**pdlim3b – PDZ and LIM domain 3b, Danio rerio [Q0PWB8]**

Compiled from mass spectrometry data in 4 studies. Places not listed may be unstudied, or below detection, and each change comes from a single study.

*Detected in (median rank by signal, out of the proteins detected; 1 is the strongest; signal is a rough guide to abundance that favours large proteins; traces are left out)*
ventricle	no. 510 of 5000 (1 study)
atrium	no. 870 of 5300 (1 study)
heart atrium	no. 500 of 830 (1 study)
embryo	no. 1500 of 7700 (1 study)
larval trunk	no. 1800 of 5700 (1 study)